Nuclear versus cytosolic fraction of human neural stem cells (1 to 230 of 5532)

Human neural stem cells were split into nuclear and cytosolic fractions, and the two were compared directly. The study asked which cytoskeletal proteins reach the nucleus. It reports that the microtubule-associated protein MAP1B enters the nucleus and binds the BAF chromatin-remodelling complex, and that MAP1B mutations cause periventricular heterotopia.

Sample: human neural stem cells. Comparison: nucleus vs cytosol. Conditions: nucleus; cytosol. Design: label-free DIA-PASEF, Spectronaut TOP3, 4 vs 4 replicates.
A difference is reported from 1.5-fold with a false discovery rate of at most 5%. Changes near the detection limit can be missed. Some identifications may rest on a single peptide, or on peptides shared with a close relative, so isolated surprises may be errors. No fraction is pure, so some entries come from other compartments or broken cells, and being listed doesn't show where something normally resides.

Of 9699 proteins compared, 2712 were higher and 2820 lower in “nucleus” than in “cytosol”.

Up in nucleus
gene_name,protein_name,factor,consistent_replicates,q
MBD6,Methyl-CpG-binding domain protein 6,70x,3/3,3e-06
HMGA2,High mobility group protein HMGI-C,56x,4/4,3e-05
MACROH2A1,Core histone macro-H2A.1,47x,4/4,3e-05
MACROH2A2,Core histone macro-H2A.2,47x,4/4,4e-05
PSIP1,PC4 and SFRS1-interacting protein,43x,4/4,1e-06
TIGD2,Tigger transposable element-derived protein 2,40x,4/4,1e-05
PHIP,PH-interacting protein,39x,4/4,3e-05
DNMT3B,DNA (cytosine-5)-methyltransferase 3B,38x,4/4,6e-06
RSF1,Remodeling and spacing factor 1,36x,4/4,1e-05
BAZ1B,Tyrosine-protein kinase BAZ1B,34x,4/4,2e-06
UHRF1,E3 ubiquitin-protein ligase UHRF1,33x,4/4,4e-06
ZMYND8,MYND-type zinc finger-containing chromatin reader ZMYND8,33x,4/4,1e-05
POGZ,Pogo transposable element with ZNF domain,32x,4/4,2e-05
BRD3,Bromodomain-containing protein 3,31x,4/4,2e-06
HDGFL3,Hepatoma-derived growth factor-related protein 3,29x,4/4,3e-06
NSD3,Histone-lysine N-methyltransferase NSD3,29x,4/4,3e-06
ARID1A,AT-rich interactive domain-containing protein 1A,28x,4/4,7e-06
VRK1,Serine/threonine-protein kinase VRK1,28x,4/4,2e-06
DNMT3A,DNA (cytosine-5)-methyltransferase 3A,26x,4/4,4e-06
HMGA1,High mobility group protein HMG-I/HMG-Y,26x,4/4,7e-06
DPF2,Zinc finger protein ubi-d4,25x,4/4,3e-06
KAT7,Histone acetyltransferase KAT7,25x,4/4,6e-06
LRWD1,Leucine-rich repeat and WD repeat-containing protein 1,24x,4/4,3e-06
HMGN3,High mobility group nucleosome-binding domain-containing protein 3,24x,4/4,3e-05
BAZ1A,Bromodomain adjacent to zinc finger domain protein 1A,24x,4/4,3e-06
HMGN1,Non-histone chromosomal protein HMG-14,24x,4/4,6e-06
ARID1B,AT-rich interactive domain-containing protein 1B,24x,4/4,2e-05
CHD7,Chromodomain-helicase-DNA-binding protein 7,23x,4/4,3e-06
SMARCD1,SWI/SNF-related matrix-associated actin-dependent regulator of chromatin subfamily D member 1,23x,4/4,3e-06
SCML2,Sex comb on midleg-like protein 2,23x,4/4,1e-05
PHF14,PHD finger protein 14,23x,4/4,3e-06
SMARCD3,SWI/SNF-related matrix-associated actin-dependent regulator of chromatin subfamily D member 3,22x,4/4,2e-05
ANKRA2,Ankyrin repeat family A protein 2,21x,4/4,4e-05
CREB1,Cyclic AMP-responsive element-binding protein 1,21x,4/4,2e-06
BRPF3,Bromodomain and PHD finger-containing protein 3,21x,4/4,1e-05
CHAF1A,Chromatin assembly factor 1 subunit A,20x,4/4,6e-06
FOXP1,Forkhead box protein P1,20x,4/4,0.0001
DEK,Protein DEK,20x,4/4,1e-05
TPX2,Targeting protein for Xklp2,20x,4/4,8e-05
INCENP,Inner centromere protein,20x,4/4,7e-06
ZMYND11,Zinc finger MYND domain-containing protein 11,20x,4/4,0.0003
SMARCB1,SWI/SNF-related matrix-associated actin-dependent regulator of chromatin subfamily B member 1,19x,4/4,5e-06
CDCA5,Sororin,19x,4/4,2e-06
ZNF384,Zinc finger protein 384,19x,4/4,2e-06
JADE1,Protein Jade-1,19x,4/4,5e-05
GATAD2A,Transcriptional repressor p66-alpha,19x,4/4,2e-05
UHRF2,E3 ubiquitin-protein ligase UHRF2,18x,4/4,3e-06
PAX6,Paired box protein Pax-6,18x,4/4,2e-05
SMARCA1,SWI/SNF-related matrix-associated actin-dependent regulator of chromatin subfamily A member 1,18x,4/4,2e-06
KIF20A,Kinesin-like protein KIF20A,18x,4/4,3e-06
BRD2,Bromodomain-containing protein 2,18x,4/4,2e-06
OTX2,Homeobox protein OTX2,18x,4/4,6e-06
TOP2B,DNA topoisomerase 2-beta,18x,4/4,6e-06
KIF22,Kinesin-like protein KIF22,18x,4/4,4e-06
MECP2,Methyl-CpG-binding protein 2,18x,4/4,7e-06
VEZF1,Vascular endothelial zinc finger 1,18x,4/4,2e-06
BPTF,Nucleosome-remodeling factor subunit BPTF,17x,4/4,3e-06

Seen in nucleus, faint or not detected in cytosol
symbol,protein,replicates_detected
AMPD1,AMP deaminase 1,4/4
JRKL,Jerky protein homolog-like,4/4
CCNQ,Cyclin-Q,4/4
CREM,cAMP-responsive element modulator,4/4
RFLNA,Refilin-A,4/4
DPF1,Zinc finger protein neuro-d4,4/4
NFIL3,Nuclear factor interleukin-3-regulated protein,4/4
TBRG1,Transforming growth factor beta regulator 1,4/4
BICRAL,BRD4-interacting chromatin-remodeling complex-associated protein-like,4/4
EBF1,Transcription factor COE1,4/4
THRA,Thyroid hormone receptor alpha,4/4
ZNF202,Zinc finger protein 202,4/4
MXD4,Max dimerization protein 4,4/4
ARHGAP31,Rho GTPase-activating protein 31,4/4
FOSL2,Fos-related antigen 2,4/4
SUV39H1,Histone-lysine N-methyltransferase SUV39H1,4/4
POU3F1,"POU domain, class 3, transcription factor 1",4/4
MAFK,Transcription factor MafK,4/4
NAIF1,Nuclear apoptosis-inducing factor 1,4/4
ZNF513,Zinc finger protein 513,4/4
BMP3,Bone morphogenetic protein 3,4/4
MBD2,Methyl-CpG-binding domain protein 2,4/4
KMT5B,Histone-lysine N-methyltransferase KMT5B,4/4
ZNF569,Zinc finger protein 569,4/4
ZBTB37,Zinc finger and BTB domain-containing protein 37,4/4
WDR5B,WD repeat-containing protein 5B,4/4
ZNF182,Zinc finger protein 182,4/4
CDC14B,Dual specificity protein phosphatase CDC14B,4/4
ESRRA,Steroid hormone receptor ERR1,4/4
LIN52,Protein lin-52 homolog,4/4
ZBTB38,Zinc finger and BTB domain-containing protein 38,4/4
CEBPB,CCAAT/enhancer-binding protein beta,4/4
ZNF821,Zinc finger protein 821,4/4
FNDC10,Fibronectin type III domain-containing protein 10,4/4
SETDB2,Histone-lysine N-methyltransferase SETDB2,4/4
MXI1,Max-interacting protein 1,4/4
ARID5B,AT-rich interactive domain-containing protein 5B,4/4
DBP,D site-binding protein,4/4
DISP1,Protein dispatched homolog 1,4/4
SYTL2,Synaptotagmin-like protein 2,4/4
ZBTB7B,Zinc finger and BTB domain-containing protein 7B,4/4
PNMA3,Paraneoplastic antigen Ma3,4/4
ZNF300,Zinc finger protein 300,4/4
ANAPC16,Anaphase-promoting complex subunit 16,4/4
C14orf93,Uncharacterized protein C14orf93,4/4
RNF6,E3 ubiquitin-protein ligase RNF6,4/4
ZBTB7A,Zinc finger and BTB domain-containing protein 7A,4/4
LPL,Lipoprotein lipase,4/4
DPF3,Zinc finger protein DPF3,4/4
DKKL1,Dickkopf-like protein 1,4/4
JAZF1,Juxtaposed with another zinc finger protein 1,4/4
ZNF18,Zinc finger protein 18,4/4
RARG,Retinoic acid receptor gamma,4/4
PAX2,Paired box protein Pax-2,4/4
AFF2,AF4/FMR2 family member 2,4/4
TAF4B,Transcription initiation factor TFIID subunit 4B,4/4
BTN2A3P,Putative butyrophilin subfamily 2 member A3,4/4
FRS3,Fibroblast growth factor receptor substrate 3,4/4

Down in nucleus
gene,protein_name,factor,consistent_replicates,q
PLA2G4A,Cytosolic phospholipase A2,18x,3/3,6e-06
DYNLT3,Dynein light chain Tctex-type 3,15x,2/2,0.0003
ETNK2,Ethanolamine kinase 2,14x,2/2,0.01
ZNF814,Zinc finger protein 814,12x,4/4,0.003
KCTD20,BTB/POZ domain-containing protein KCTD20,10x,3/3,0.01
GALNT10,Polypeptide N-acetylgalactosaminyltransferase 10,8.5x,4/4,0.0005
ZNF140,Zinc finger protein 140,7.9x,4/4,5e-05
ARRDC3,Arrestin domain-containing protein 3,7.7x,3/3,0.0002
RANBP3,Ran-binding protein 3,7.5x,4/4,1e-05
BLMH,Bleomycin hydrolase,7.4x,4/4,0.0002
ME1,NADP-dependent malic enzyme,7.2x,2/2,0.006
ANKS1B,Ankyrin repeat and sterile alpha motif domain-containing protein 1B,7.2x,4/4,0.0002
GSS,Glutathione synthetase,7x,4/4,2e-05
GSR,"Glutathione reductase, mitochondrial",6.8x,4/4,9e-05
ZBTB25,Zinc finger and BTB domain-containing protein 25,6.7x,4/4,0.0002
LAGE3,EKC/KEOPS complex subunit LAGE3,6.7x,3/3,0.002
PRXL2B,Prostamide/prostaglandin F synthase,6.6x,4/4,1e-05
NAE1,NEDD8-activating enzyme E1 regulatory subunit,6.4x,4/4,0.0001
PTMS,Parathymosin,6.4x,4/4,0.0004
COG8,Conserved oligomeric Golgi complex subunit 8,6.3x,4/4,9e-05
AARS1,"Alanine--tRNA ligase, cytoplasmic",6.3x,4/4,0.0001
GCC2,GRIP and coiled-coil domain-containing protein 2,6.2x,4/4,5e-05
UGP2,UTP--glucose-1-phosphate uridylyltransferase,6.1x,4/4,0.0002
OTUB1,Ubiquitin thioesterase OTUB1,6.1x,4/4,0.0003
COL1A2,Collagen alpha-2(I) chain,6.1x,4/4,0.0006
FDPS,Farnesyl pyrophosphate synthase,6.1x,4/4,0.0002
SOD2,"Superoxide dismutase [Mn], mitochondrial",6x,4/4,0.0005
ADSL,Adenylosuccinate lyase,6x,4/4,0.0003
GNPDA1,Glucosamine-6-phosphate deaminase 1,5.9x,4/4,0.0003
PPP4R2,Serine/threonine-protein phosphatase 4 regulatory subunit 2,5.9x,4/4,9e-05
PSMA1,Proteasome subunit alpha type-1,5.9x,4/4,0.0001
AKR1B1,Aldo-keto reductase family 1 member B1,5.9x,4/4,0.0003
GCLC,Glutamate--cysteine ligase catalytic subunit,5.9x,4/4,0.0002
ALDH9A1,4-trimethylaminobutyraldehyde dehydrogenase,5.9x,4/4,0.0005
NASP,Nuclear autoantigenic sperm protein,5.9x,4/4,0.0004
PRRC1,Protein PRRC1,5.8x,4/4,0.0002
MIEN1,Migration and invasion enhancer 1,5.8x,4/4,0.0002
SEC23IP,SEC23-interacting protein,5.8x,4/4,0.0001
DCTPP1,dCTP pyrophosphatase 1,5.8x,4/4,0.0002
LAP3,Cytosol aminopeptidase,5.8x,4/4,0.0002
GPI,Glucose-6-phosphate isomerase,5.7x,4/4,0.0002
ATG4B,Cysteine protease ATG4B,5.7x,4/4,4e-05
FAHD2A,"Oxaloacetate tautomerase FAHD2A, mitochondrial",5.6x,4/4,0.0002
PRPS1,Ribose-phosphate pyrophosphokinase 1,5.6x,4/4,3e-05
SGTA,Small glutamine-rich tetratricopeptide repeat-containing protein alpha,5.6x,4/4,0.0002
TELO2,Telomere length regulation protein TEL2 homolog,5.6x,4/4,4e-05
CAD,Multifunctional protein CAD,5.5x,4/4,6e-05
VAT1L,Synaptic vesicle membrane protein VAT-1 homolog-like,5.5x,4/4,0.0007
IMPA1,Inositol monophosphatase 1,5.5x,4/4,0.0002
TBC1D13,TBC1 domain family member 13,5.5x,4/4,1e-05
SLCO3A1,Solute carrier organic anion transporter family member 3A1,5.4x,3/3,0.02
QDPR,Dihydropteridine reductase,5.4x,4/4,0.0001
DNPH1,5-hydroxymethyl-dUMP N-hydrolase,5.4x,4/4,0.0005
RABGAP1,Rab GTPase-activating protein 1,5.4x,4/4,4e-05
TRIM36,E3 ubiquitin-protein ligase TRIM36,5.4x,4/4,5e-05
NEK9,Serine/threonine-protein kinase Nek9,5.4x,4/4,0.0001
GLOD4,Glyoxalase domain-containing protein 4,5.4x,4/4,0.0004

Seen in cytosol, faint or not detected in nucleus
gene,description,replicates_detected
CYP2J2,Cytochrome P450 2J2,4/4
PLK4,Serine/threonine-protein kinase PLK4,4/4
CHAT,Choline O-acetyltransferase,4/4
EFHC1,EF-hand domain-containing protein 1,4/4
SIVA1,Apoptosis regulatory protein Siva,4/4
APPBP2,Amyloid protein-binding protein 2,4/4
PAOX,Peroxisomal N(1)-acetyl-spermine/spermidine oxidase,4/4
ABCB5,ATP-binding cassette sub-family B member 5,4/4
LRRC58,Leucine-rich repeat-containing protein 58,4/4
DPP8,Dipeptidyl peptidase 8,4/4
TSC22D4,TSC22 domain family protein 4,4/4
TMEM44,Transmembrane protein 44,4/4
EID2,EP300-interacting inhibitor of differentiation 2,4/4
HNMT,Histamine N-methyltransferase,4/4
RTL8A,Retrotransposon Gag-like protein 8A,4/4
PBLD,Phenazine biosynthesis-like domain-containing protein,4/4
BTG1,Protein BTG1,4/4
PABIR2,PABIR family member 2,4/4
AKR1C3,Aldo-keto reductase family 1 member C3,4/4
IP6K2,Inositol hexakisphosphate kinase 2,4/4
TBC1D16,TBC1 domain family member 16,4/4
EDARADD,Ectodysplasin-A receptor-associated adapter protein,4/4
CABS1,Calcium-binding and spermatid-specific protein 1,4/4
CRYM-AS1,Putative uncharacterized protein CRYM-AS1,4/4
DACT3,Dapper homolog 3,4/4
PPP1R37,Protein phosphatase 1 regulatory subunit 37,4/4
NBEAL1,Neurobeachin-like protein 1,4/4
FEM1A,Protein fem-1 homolog A,4/4
PHYKPL,5-phosphohydroxy-L-lysine phospho-lyase,4/4
ZNG1B,Zinc-regulated GTPase metalloprotein activator 1B,4/4
VCPKMT,Protein N-lysine methyltransferase METTL21D,4/4
SAMTOR,S-adenosylmethionine sensor upstream of mTORC1,4/4
ARHGAP23,Rho GTPase-activating protein 23,4/4
CASTOR1,Cytosolic arginine sensor for mTORC1 subunit 1,4/4
HAAO,"3-hydroxyanthranilate 3,4-dioxygenase",4/4
NKIRAS1,NF-kappa-B inhibitor-interacting Ras-like protein 1,4/4
RBP7,Retinoid-binding protein 7,4/4
NME5,Nucleoside diphosphate kinase homolog 5,4/4
HPS1,BLOC-3 complex member HPS1,4/4
CDKN3,Cyclin-dependent kinase inhibitor 3,4/4
PYROXD2,Pyridine nucleotide-disulfide oxidoreductase domain-containing protein 2,4/4
AP5S1,AP-5 complex subunit sigma-1,4/4
KIAA0513,Uncharacterized protein KIAA0513,4/4
RAD51D,DNA repair protein RAD51 homolog 4,4/4
EPM2A,Laforin,4/4
TRMT2B,tRNA (uracil-5-)-methyltransferase homolog B,4/4
AKR1C1,Aldo-keto reductase family 1 member C1,4/4
LPIN3,Phosphatidate phosphatase LPIN3,4/4
PGAM2,Phosphoglycerate mutase 2,4/4
SLC39A9,Zinc transporter ZIP9,4/4
NACA4P,Putative nascent polypeptide-associated complex subunit alpha-like protein,4/4
ZNF34,Zinc finger protein 34,4/4
NFKBIA,NF-kappa-B inhibitor alpha,4/4
HPS4,BLOC-3 complex member HPS4,4/4
CGREF1,Cell growth regulator with EF hand domain protein 1,4/4
DUSP19,Dual specificity protein phosphatase 19,4/4
COQ4,"Ubiquinone biosynthesis protein COQ4 homolog, mitochondrial",4/4
FGGY,FGGY carbohydrate kinase domain-containing protein,4/4

Proteins higher in the nuclear fraction include several BAF complex subunits (ARID1A, ARID1B, SMARCD1, DPF2, and DPF1, which was detected only there), the DNA methyltransferases DNMT3A and DNMT3B with UHRF1, and HMGA and HMGN chromatin proteins. Cytosolic metabolic enzymes are lower, together with collagen I, which may come from secreted material. The nuclear fraction appears to also hold some membrane and endoplasmic reticulum proteins, which is typical of crude nuclear preparations.